**Homo sapiens PER3 (Period circadian protein homolog 3) [P56645]**

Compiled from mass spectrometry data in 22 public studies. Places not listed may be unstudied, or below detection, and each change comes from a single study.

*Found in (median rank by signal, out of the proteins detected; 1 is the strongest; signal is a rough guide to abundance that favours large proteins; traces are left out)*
  HEL cells | rank 1800 of 5500 (1 study)
  cancer cell lines | rank 2300 of 7300 (1 study)
  HAP1 cells | rank 3500 of 8100 (4 studies, 2200 to 4800)
  K562 cells | rank 3500 of 6100 (6 studies, 1700 to 4900)
  colon organoids | rank 3800 of 6800 (1 study)
  A2780 cells | rank 4700 of 7600 (2 studies, 4200 to 5100)
  T-REx-293 cells | rank 6000 of 8900 (1 study)

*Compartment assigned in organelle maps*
  cytosol | NCI-H1568 cells, NCI-H2009 cells

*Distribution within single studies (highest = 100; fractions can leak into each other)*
  LC4-1 cells 100, Kasumi-9 cells 58, TMD5 cells 50, P30-OHKUBO cells 41, down to RPMI-8402 cells 2

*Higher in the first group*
  DON plus prostratin vs untreated, in human U1 promonocytic cells latently infected with HIV-1: 1.3-fold (n=3)

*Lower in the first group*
  compound T (48 h) vs DMSO, in human NCI-H660 cells: 1.8-fold (n=3)

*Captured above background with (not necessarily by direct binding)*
  ARNTL pull-down vs IgG, enzalutamide-resistant 42D cells, in RIME pull-downs from human 42D enzalutamide-resistant prostate cancer cells: quantified only in ARNTL 42D (n=4)
  ARNTL pull-down vs IgG, cells in FBS, in RIME pull-downs from human LNCaP prostate cancer cells: quantified only in ARNTL FBS (n=4)
  ARNTL pull-down vs IgG, cells treated with enzalutamide for 48 h, in RIME pull-downs from human LNCaP prostate cancer cells: quantified only in ARNTL enzalutamide (n=4)

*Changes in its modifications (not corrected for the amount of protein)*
  T1111 phosphorylation (P56645): advanced heart failure vs non-failing control, in left ventricle myocardium of adult humans: 4-fold lower (n=8)